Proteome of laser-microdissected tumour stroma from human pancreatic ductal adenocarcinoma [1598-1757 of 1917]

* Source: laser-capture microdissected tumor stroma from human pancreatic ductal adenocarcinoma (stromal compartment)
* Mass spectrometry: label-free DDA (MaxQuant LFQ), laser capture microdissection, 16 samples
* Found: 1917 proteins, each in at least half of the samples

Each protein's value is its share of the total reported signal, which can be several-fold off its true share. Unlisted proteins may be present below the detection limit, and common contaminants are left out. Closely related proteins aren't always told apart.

{"rank": 1598, "gene": "APPL1", "description": "DCC-interacting protein 13-alpha", "amount (ppm)": 14, "detected in": "12/16"}
{"rank": 1599, "gene": "VPS26B", "description": "Vacuolar protein sorting-associated protein 26B", "amount (ppm)": 14, "detected in": "11/16"}
{"rank": 1600, "gene": "MAN2B1", "description": "Lysosomal alpha-mannosidase", "amount (ppm)": 14, "detected in": "11/16"}
{"rank": 1601, "gene": "PARP4", "description": "Protein mono-ADP-ribosyltransferase PARP4", "amount (ppm)": 14, "detected in": "12/16"}
{"rank": 1602, "gene": "GNA13", "description": "Guanine nucleotide-binding protein subunit alpha-13", "amount (ppm)": 14, "detected in": "10/16"}
{"rank": 1603, "gene": "CD276", "description": "CD276 antigen", "amount (ppm)": 14, "detected in": "11/16"}
{"rank": 1604, "gene": "M6PR", "description": "Cation-dependent mannose-6-phosphate receptor", "amount (ppm)": 14, "detected in": "9/16"}
{"rank": 1605, "gene": "LCN2", "description": "Neutrophil gelatinase-associated lipocalin", "amount (ppm)": 14, "detected in": "11/16"}
{"rank": 1606, "gene": "CDC42BPB", "description": "Serine/threonine-protein kinase MRCK beta", "amount (ppm)": 14, "detected in": "9/16"}
{"rank": 1607, "gene": "FKBP5", "description": "Peptidyl-prolyl cis-trans isomerase FKBP5", "amount (ppm)": 14, "detected in": "14/16"}
{"rank": 1608, "gene": "TAP2", "description": "Antigen peptide transporter 2", "amount (ppm)": 14, "detected in": "12/16"}
{"rank": 1609, "gene": "UFM1", "description": "Ubiquitin-fold modifier 1", "amount (ppm)": 14, "detected in": "11/16"}
{"rank": 1610, "gene": "GMPS", "description": "GMP synthase [glutamine-hydrolyzing]", "amount (ppm)": 14, "detected in": "11/16"}
{"rank": 1611, "gene": "RALA", "description": "Ras-related protein Ral-A", "amount (ppm)": 13, "detected in": "10/16"}
{"rank": 1612, "gene": "SACM1L", "description": "Phosphatidylinositol-3-phosphatase SAC1", "amount (ppm)": 13, "detected in": "12/16"}
{"rank": 1613, "gene": "GPX8", "description": "Probable glutathione peroxidase 8", "amount (ppm)": 13, "detected in": "9/16"}
{"rank": 1614, "gene": "RAB31", "description": "Ras-related protein Rab-31", "amount (ppm)": 13, "detected in": "10/16"}
{"rank": 1615, "gene": "NOP58", "description": "Nucleolar protein 58", "amount (ppm)": 13, "detected in": "12/16"}
{"rank": 1616, "gene": "IGHV5-51", "description": "Immunoglobulin heavy variable 5-51", "amount (ppm)": 13, "detected in": "10/16"}
{"rank": 1617, "gene": "GGH", "description": "Gamma-glutamyl hydrolase", "amount (ppm)": 13, "detected in": "11/16"}
{"rank": 1618, "gene": "ZG16B", "description": "Pancreatic adenocarcinoma up-regulated factor", "amount (ppm)": 13, "detected in": "10/16"}
{"rank": 1619, "gene": "SH3KBP1", "description": "SH3 domain-containing kinase-binding protein 1", "amount (ppm)": 13, "detected in": "11/16"}
{"rank": 1620, "gene": "PABPN1/BCL2L2/PABPN1L", "description": "Polyadenylate-binding protein 2", "amount (ppm)": 13, "detected in": "11/16"}
{"rank": 1621, "gene": "DPM1", "description": "Dolichol-phosphate mannosyltransferase subunit 1", "amount (ppm)": 13, "detected in": "13/16"}
{"rank": 1622, "gene": "NENF", "description": "Neudesin", "amount (ppm)": 13, "detected in": "10/16"}
{"rank": 1623, "gene": "KLKB1", "description": "Plasma kallikrein", "amount (ppm)": 13, "detected in": "9/16"}
{"rank": 1624, "gene": "DDX19A/DDX19B", "description": "ATP-dependent RNA helicase DDX19A", "amount (ppm)": 13, "detected in": "10/16"}
{"rank": 1625, "gene": "DNAJB1", "description": "DnaJ homolog subfamily B member 1", "amount (ppm)": 13, "detected in": "11/16"}
{"rank": 1626, "gene": "DYNLL1", "description": "Dynein light chain 1, cytoplasmic", "amount (ppm)": 13, "detected in": "11/16"}
{"rank": 1627, "gene": "PLXDC2", "description": "Plexin domain-containing protein 2", "amount (ppm)": 13, "detected in": "11/16"}
{"rank": 1628, "gene": "CRABP2", "description": "Cellular retinoic acid-binding protein 2", "amount (ppm)": 13, "detected in": "10/16"}
{"rank": 1629, "gene": "HEBP2", "description": "Heme-binding protein 2", "amount (ppm)": 13, "detected in": "10/16"}
{"rank": 1630, "gene": "REEP5", "description": "Receptor expression-enhancing protein 5", "amount (ppm)": 13, "detected in": "11/16"}
{"rank": 1631, "gene": "CMBL", "description": "Carboxymethylenebutenolidase homolog", "amount (ppm)": 13, "detected in": "13/16"}
{"rank": 1632, "gene": "ARHGAP18", "description": "Rho GTPase-activating protein 18", "amount (ppm)": 13, "detected in": "12/16"}
{"rank": 1633, "gene": "ALOX5", "description": "Polyunsaturated fatty acid 5-lipoxygenase", "amount (ppm)": 13, "detected in": "14/16"}
{"rank": 1634, "gene": "DEK", "description": "Protein DEK", "amount (ppm)": 13, "detected in": "11/16"}
{"rank": 1635, "gene": "ENOPH1", "description": "Enolase-phosphatase E1", "amount (ppm)": 13, "detected in": "13/16"}
{"rank": 1636, "gene": "UQCR10", "description": "Cytochrome b-c1 complex subunit 9", "amount (ppm)": 13, "detected in": "10/16"}
{"rank": 1637, "gene": "LRPAP1", "description": "Alpha-2-macroglobulin receptor-associated protein", "amount (ppm)": 13, "detected in": "9/16"}
{"rank": 1638, "gene": "SH3PXD2B", "description": "SH3 and PX domain-containing protein 2B", "amount (ppm)": 13, "detected in": "9/16"}
{"rank": 1639, "gene": "HAL", "description": "Histidine ammonia-lyase", "amount (ppm)": 13, "detected in": "10/16"}
{"rank": 1640, "gene": "NFKB1", "description": "Nuclear factor NF-kappa-B p105 subunit", "amount (ppm)": 13, "detected in": "9/16"}
{"rank": 1641, "gene": "MAGED2/TRO/MAGED1", "description": "Melanoma-associated antigen D2", "amount (ppm)": 13, "detected in": "13/16"}
{"rank": 1642, "gene": "LAMA5", "description": "Laminin subunit alpha-5", "amount (ppm)": 13, "detected in": "9/16"}
{"rank": 1643, "gene": "FAM3C", "description": "Protein FAM3C", "amount (ppm)": 13, "detected in": "15/16"}
{"rank": 1644, "gene": "ATP6V1D", "description": "V-type proton ATPase subunit D", "amount (ppm)": 13, "detected in": "12/16"}
{"rank": 1645, "gene": "PPME1", "description": "Protein phosphatase methylesterase 1", "amount (ppm)": 13, "detected in": "13/16"}
{"rank": 1646, "gene": "CARM1", "description": "Histone-arginine methyltransferase CARM1", "amount (ppm)": 13, "detected in": "9/16"}
{"rank": 1647, "gene": "SORD", "description": "Sorbitol dehydrogenase", "amount (ppm)": 13, "detected in": "12/16"}
{"rank": 1648, "gene": "GSDME", "description": "Gasdermin-E", "amount (ppm)": 13, "detected in": "11/16"}
{"rank": 1649, "gene": "SNRPD2", "description": "Small nuclear ribonucleoprotein Sm D2", "amount (ppm)": 13, "detected in": "12/16"}
{"rank": 1650, "gene": "PDAP1", "description": "28 kDa heat- and acid-stable phosphoprotein", "amount (ppm)": 12, "detected in": "8/16"}
{"rank": 1651, "gene": "GMPR2/GMPR", "description": "GMP reductase 2", "amount (ppm)": 12, "detected in": "11/16"}
{"rank": 1652, "gene": "MAOB", "description": "Amine oxidase [flavin-containing] B", "amount (ppm)": 12, "detected in": "10/16"}
{"rank": 1653, "gene": "SSRP1", "description": "FACT complex subunit SSRP1", "amount (ppm)": 12, "detected in": "15/16"}
{"rank": 1654, "gene": "SRRM2", "description": "Serine/arginine repetitive matrix protein 2", "amount (ppm)": 12, "detected in": "10/16"}
{"rank": 1655, "gene": "TJP1", "description": "Tight junction protein 1", "amount (ppm)": 12, "detected in": "11/16"}
{"rank": 1656, "gene": "PALM2AKAP2", "description": "PALM2-AKAP2 fusion protein", "amount (ppm)": 12, "detected in": "10/16"}
{"rank": 1657, "gene": "SEPTIN10", "description": "Septin-10", "amount (ppm)": 12, "detected in": "10/16"}
{"rank": 1658, "gene": "P3H3", "description": "Prolyl 3-hydroxylase 3", "amount (ppm)": 12, "detected in": "10/16"}
{"rank": 1659, "gene": "ASS1", "description": "Argininosuccinate synthase", "amount (ppm)": 12, "detected in": "16/16"}
{"rank": 1660, "gene": "C11orf68", "description": "UPF0696 protein C11orf68", "amount (ppm)": 12, "detected in": "10/16"}
{"rank": 1661, "gene": "FECH", "description": "Ferrochelatase, mitochondrial", "amount (ppm)": 12, "detected in": "11/16"}
{"rank": 1662, "gene": "CUL3", "description": "Cullin-3", "amount (ppm)": 12, "detected in": "11/16"}
{"rank": 1663, "gene": "MPST", "description": "3-mercaptopyruvate sulfurtransferase", "amount (ppm)": 12, "detected in": "9/16"}
{"rank": 1664, "gene": "SSC5D", "description": "Soluble scavenger receptor cysteine-rich domain-containing protein SSC5D", "amount (ppm)": 12, "detected in": "10/16"}
{"rank": 1665, "gene": "HSPA12A", "description": "Heat shock 70 kDa protein 12A", "amount (ppm)": 12, "detected in": "10/16"}
{"rank": 1666, "gene": "FLOT2", "description": "Flotillin-2", "amount (ppm)": 12, "detected in": "10/16"}
{"rank": 1667, "gene": "MANF", "description": "Mesencephalic astrocyte-derived neurotrophic factor", "amount (ppm)": 12, "detected in": "11/16"}
{"rank": 1668, "gene": "IVD", "description": "Isovaleryl-CoA dehydrogenase, mitochondrial", "amount (ppm)": 12, "detected in": "12/16"}
{"rank": 1669, "gene": "SRP54", "description": "Signal recognition particle subunit SRP54", "amount (ppm)": 12, "detected in": "10/16"}
{"rank": 1670, "gene": "CFL2", "description": "Cofilin-2", "amount (ppm)": 12, "detected in": "13/16"}
{"rank": 1671, "gene": "ANPEP", "description": "Aminopeptidase N", "amount (ppm)": 12, "detected in": "11/16"}
{"rank": 1672, "gene": "LGALS9/LGALS9B/LGALS9C", "description": "Galectin-9", "amount (ppm)": 12, "detected in": "10/16"}
{"rank": 1673, "gene": "C1QBP", "description": "Complement component 1 Q subcomponent-binding protein, mitochondrial", "amount (ppm)": 12, "detected in": "11/16"}
{"rank": 1674, "gene": "LRRC40", "description": "Leucine-rich repeat-containing protein 40", "amount (ppm)": 12, "detected in": "10/16"}
{"rank": 1675, "gene": "CCDC6", "description": "Coiled-coil domain-containing protein 6", "amount (ppm)": 12, "detected in": "10/16"}
{"rank": 1676, "gene": "MX1", "description": "Interferon-induced GTP-binding protein Mx1", "amount (ppm)": 12, "detected in": "14/16"}
{"rank": 1677, "gene": "R3HDM1", "description": "R3H domain-containing protein 1", "amount (ppm)": 12, "detected in": "11/16"}
{"rank": 1678, "gene": "NCF4", "description": "Neutrophil cytosol factor 4", "amount (ppm)": 12, "detected in": "9/16"}
{"rank": 1679, "gene": "HLA-DPA1", "description": "HLA class II histocompatibility antigen, DP alpha 1 chain", "amount (ppm)": 12, "detected in": "10/16"}
{"rank": 1680, "gene": "CPT2", "description": "Carnitine O-palmitoyltransferase 2, mitochondrial", "amount (ppm)": 12, "detected in": "12/16"}
{"rank": 1681, "gene": "RBM25", "description": "RNA-binding protein 25", "amount (ppm)": 12, "detected in": "10/16"}
{"rank": 1682, "gene": "STK38L", "description": "Serine/threonine-protein kinase 38-like", "amount (ppm)": 12, "detected in": "13/16"}
{"rank": 1683, "gene": "ANP32B", "description": "Acidic leucine-rich nuclear phosphoprotein 32 family member B", "amount (ppm)": 12, "detected in": "9/16"}
{"rank": 1684, "gene": "GMFB", "description": "Glia maturation factor beta", "amount (ppm)": 12, "detected in": "10/16"}
{"rank": 1685, "gene": "SEC63", "description": "Translocation protein SEC63 homolog", "amount (ppm)": 12, "detected in": "12/16"}
{"rank": 1686, "gene": "SNRPE", "description": "Small nuclear ribonucleoprotein E", "amount (ppm)": 12, "detected in": "11/16"}
{"rank": 1687, "gene": "CHP1", "description": "Calcineurin B homologous protein 1", "amount (ppm)": 11, "detected in": "14/16"}
{"rank": 1688, "gene": "RELA", "description": "Transcription factor p65", "amount (ppm)": 11, "detected in": "10/16"}
{"rank": 1689, "gene": "COPS8", "description": "COP9 signalosome complex subunit 8", "amount (ppm)": 11, "detected in": "10/16"}
{"rank": 1690, "gene": "EIF4G2", "description": "Eukaryotic translation initiation factor 4 gamma 2", "amount (ppm)": 11, "detected in": "9/16"}
{"rank": 1691, "gene": "TMX1", "description": "Thioredoxin-related transmembrane protein 1", "amount (ppm)": 11, "detected in": "11/16"}
{"rank": 1692, "gene": "LZTFL1", "description": "Leucine zipper transcription factor-like protein 1", "amount (ppm)": 11, "detected in": "9/16"}
{"rank": 1693, "gene": "SNAP23", "description": "Synaptosomal-associated protein 23", "amount (ppm)": 11, "detected in": "8/16"}
{"rank": 1694, "gene": "PXN", "description": "Paxillin", "amount (ppm)": 11, "detected in": "10/16"}
{"rank": 1695, "gene": "AFG3L2", "description": "Mitochondrial inner membrane m-AAA protease component AFG3L2", "amount (ppm)": 11, "detected in": "12/16"}
{"rank": 1696, "gene": "NME3", "description": "Nucleoside diphosphate kinase 3", "amount (ppm)": 11, "detected in": "9/16"}
{"rank": 1697, "gene": "GOLIM4", "description": "Golgi integral membrane protein 4", "amount (ppm)": 11, "detected in": "9/16"}
{"rank": 1698, "gene": "IARS2", "description": "Isoleucine--tRNA ligase, mitochondrial", "amount (ppm)": 11, "detected in": "12/16"}
{"rank": 1699, "gene": "ELANE", "description": "Neutrophil elastase", "amount (ppm)": 11, "detected in": "8/16"}
{"rank": 1700, "gene": "ENO2", "description": "Gamma-enolase", "amount (ppm)": 11, "detected in": "9/16"}
{"rank": 1701, "gene": "LOXL2", "description": "Lysyl oxidase homolog 2", "amount (ppm)": 11, "detected in": "9/16"}
{"rank": 1702, "gene": "AHSA1", "description": "Activator of 90 kDa heat shock protein ATPase homolog 1", "amount (ppm)": 11, "detected in": "9/16"}
{"rank": 1703, "gene": "MEGF6", "description": "Multiple epidermal growth factor-like domains protein 6", "amount (ppm)": 11, "detected in": "8/16"}
{"rank": 1704, "gene": "SLC16A1", "description": "Monocarboxylate transporter 1", "amount (ppm)": 11, "detected in": "10/16"}
{"rank": 1705, "gene": "PGM5", "description": "Phosphoglucomutase-like protein 5", "amount (ppm)": 11, "detected in": "11/16"}
{"rank": 1706, "gene": "RANBP2", "description": "E3 SUMO-protein ligase RanBP2", "amount (ppm)": 11, "detected in": "12/16"}
{"rank": 1707, "gene": "SRSF10/SRSF12", "description": "Serine/arginine-rich splicing factor 10", "amount (ppm)": 11, "detected in": "9/16"}
{"rank": 1708, "gene": "H1-10", "description": "Histone H1.10", "amount (ppm)": 11, "detected in": "8/16"}
{"rank": 1709, "gene": "NUP93", "description": "Nuclear pore complex protein Nup93", "amount (ppm)": 11, "detected in": "8/16"}
{"rank": 1710, "gene": "BZW2", "description": "eIF5-mimic protein 1", "amount (ppm)": 11, "detected in": "12/16"}
{"rank": 1711, "gene": "TBXAS1", "description": "Thromboxane-A synthase", "amount (ppm)": 11, "detected in": "10/16"}
{"rank": 1712, "gene": "RAB18", "description": "Ras-related protein Rab-18", "amount (ppm)": 11, "detected in": "8/16"}
{"rank": 1713, "gene": "STAB1", "description": "Stabilin-1", "amount (ppm)": 11, "detected in": "10/16"}
{"rank": 1714, "gene": "SUPT16H", "description": "FACT complex subunit SPT16", "amount (ppm)": 11, "detected in": "12/16"}
{"rank": 1715, "gene": "RAD50", "description": "DNA repair protein RAD50", "amount (ppm)": 11, "detected in": "14/16"}
{"rank": 1716, "gene": "GPX4", "description": "Phospholipid hydroperoxide glutathione peroxidase GPX4", "amount (ppm)": 11, "detected in": "8/16"}
{"rank": 1717, "gene": "GOLGB1", "description": "Golgin subfamily B member 1", "amount (ppm)": 11, "detected in": "13/16"}
{"rank": 1718, "gene": "DDX23", "description": "Probable ATP-dependent RNA helicase DDX23", "amount (ppm)": 11, "detected in": "10/16"}
{"rank": 1719, "gene": "TXNDC12", "description": "Thioredoxin domain-containing protein 12", "amount (ppm)": 11, "detected in": "9/16"}
{"rank": 1720, "gene": "ECHDC1", "description": "Ethylmalonyl-CoA decarboxylase", "amount (ppm)": 11, "detected in": "11/16"}
{"rank": 1721, "gene": "ITPA", "description": "Inosine triphosphate pyrophosphatase", "amount (ppm)": 11, "detected in": "10/16"}
{"rank": 1722, "gene": "NUDT21", "description": "Cleavage and polyadenylation specificity factor subunit 5", "amount (ppm)": 11, "detected in": "10/16"}
{"rank": 1723, "gene": "PAIP1", "description": "Polyadenylate-binding protein-interacting protein 1", "amount (ppm)": 11, "detected in": "9/16"}
{"rank": 1724, "gene": "NDUFA13", "description": "NADH dehydrogenase [ubiquinone] 1 alpha subcomplex subunit 13", "amount (ppm)": 11, "detected in": "9/16"}
{"rank": 1725, "gene": "PPM1A", "description": "Protein phosphatase 1A", "amount (ppm)": 11, "detected in": "10/16"}
{"rank": 1726, "gene": "LBR", "description": "Delta(14)-sterol reductase LBR", "amount (ppm)": 11, "detected in": "8/16"}
{"rank": 1727, "gene": "SAMM50", "description": "Sorting and assembly machinery component 50 homolog", "amount (ppm)": 10, "detected in": "11/16"}
{"rank": 1728, "gene": "ATP6V1E1/ATP6V1E2", "description": "V-type proton ATPase subunit E 1", "amount (ppm)": 10, "detected in": "9/16"}
{"rank": 1729, "gene": "EEF1E1", "description": "Eukaryotic translation elongation factor 1 epsilon-1", "amount (ppm)": 10, "detected in": "9/16"}
{"rank": 1730, "gene": "HM13", "description": "Signal peptide peptidase", "amount (ppm)": 10, "detected in": "8/16"}
{"rank": 1731, "gene": "COMT", "description": "Catechol O-methyltransferase", "amount (ppm)": 10, "detected in": "12/16"}
{"rank": 1732, "gene": "ATP6V1H", "description": "V-type proton ATPase subunit H", "amount (ppm)": 10, "detected in": "10/16"}
{"rank": 1733, "gene": "HGS", "description": "Hepatocyte growth factor-regulated tyrosine kinase substrate", "amount (ppm)": 10, "detected in": "11/16"}
{"rank": 1734, "gene": "TCIRG1", "description": "V-type proton ATPase 116 kDa subunit a 3", "amount (ppm)": 10, "detected in": "11/16"}
{"rank": 1735, "gene": "SRP68", "description": "Signal recognition particle subunit SRP68", "amount (ppm)": 10, "detected in": "14/16"}
{"rank": 1736, "gene": "SNRPB/SNRPN", "description": "Small nuclear ribonucleoprotein-associated proteins B and B'", "amount (ppm)": 10, "detected in": "11/16"}
{"rank": 1737, "gene": "GMDS", "description": "GDP-mannose 4,6 dehydratase", "amount (ppm)": 10, "detected in": "11/16"}
{"rank": 1738, "gene": "PPP1CC", "description": "Serine/threonine-protein phosphatase PP1-gamma catalytic subunit", "amount (ppm)": 9.9, "detected in": "12/16"}
{"rank": 1739, "gene": "STK3", "description": "Serine/threonine-protein kinase 3", "amount (ppm)": 9.9, "detected in": "9/16"}
{"rank": 1740, "gene": "FUBP3", "description": "Far upstream element-binding protein 3", "amount (ppm)": 9.9, "detected in": "9/16"}
{"rank": 1741, "gene": "MIEN1", "description": "Migration and invasion enhancer 1", "amount (ppm)": 9.9, "detected in": "9/16"}
{"rank": 1742, "gene": "SLK", "description": "STE20-like serine/threonine-protein kinase", "amount (ppm)": 9.9, "detected in": "10/16"}
{"rank": 1743, "gene": "STAU1", "description": "Double-stranded RNA-binding protein Staufen homolog 1", "amount (ppm)": 9.9, "detected in": "8/16"}
{"rank": 1744, "gene": "HUWE1", "description": "E3 ubiquitin-protein ligase HUWE1", "amount (ppm)": 9.9, "detected in": "8/16"}
{"rank": 1745, "gene": "SURF4", "description": "Surfeit locus protein 4", "amount (ppm)": 9.8, "detected in": "11/16"}
{"rank": 1746, "gene": "PRKCD", "description": "Protein kinase C delta type", "amount (ppm)": 9.8, "detected in": "10/16"}
{"rank": 1747, "gene": "UBTF", "description": "Nucleolar transcription factor 1", "amount (ppm)": 9.7, "detected in": "9/16"}
{"rank": 1748, "gene": "HMOX2", "description": "Heme oxygenase 2", "amount (ppm)": 9.7, "detected in": "10/16"}
{"rank": 1749, "gene": "RTCA", "description": "RNA 3'-terminal phosphate cyclase", "amount (ppm)": 9.7, "detected in": "11/16"}
{"rank": 1750, "gene": "MBNL1", "description": "Muscleblind-like protein 1", "amount (ppm)": 9.7, "detected in": "8/16"}
{"rank": 1751, "gene": "RAP2B/RAP2A", "description": "Ras-related protein Rap-2b", "amount (ppm)": 9.6, "detected in": "13/16"}
{"rank": 1752, "gene": "OAS3", "description": "2'-5'-oligoadenylate synthase 3", "amount (ppm)": 9.6, "detected in": "11/16"}
{"rank": 1753, "gene": "CPXM1", "description": "Probable carboxypeptidase X1", "amount (ppm)": 9.6, "detected in": "9/16"}
{"rank": 1754, "gene": "ARFIP1", "description": "Arfaptin-1", "amount (ppm)": 9.6, "detected in": "10/16"}
{"rank": 1755, "gene": "NCEH1", "description": "Neutral cholesterol ester hydrolase 1", "amount (ppm)": 9.6, "detected in": "10/16"}
{"rank": 1756, "gene": "NASP", "description": "Nuclear autoantigenic sperm protein", "amount (ppm)": 9.5, "detected in": "9/16"}
{"rank": 1757, "gene": "ATP6V0D1", "description": "V-type proton ATPase subunit d 1", "amount (ppm)": 9.5, "detected in": "10/16"}